Title: Small ribosomal subunit protein uS10 (rps20) in Danio rerio

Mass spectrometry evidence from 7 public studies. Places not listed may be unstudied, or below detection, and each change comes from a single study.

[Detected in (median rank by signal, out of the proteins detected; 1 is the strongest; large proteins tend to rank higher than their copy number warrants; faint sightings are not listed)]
  liver — rank 78 of 5200 (1 study)
  embryo — rank 110 of 1000 (2 studies, 80 to 130)
  PAC2 cells — rank 330 of 6400 (1 study)
  sperm — rank 1400 of 4700 (1 study)
  testis — rank 750 of 1100 (1 study)

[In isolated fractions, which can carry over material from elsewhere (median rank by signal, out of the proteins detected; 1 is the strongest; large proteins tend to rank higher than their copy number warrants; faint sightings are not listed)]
  lens, cortex — rank 140 of 1600 (1 study)
  lens, nucleus — rank 210 of 1500 (1 study)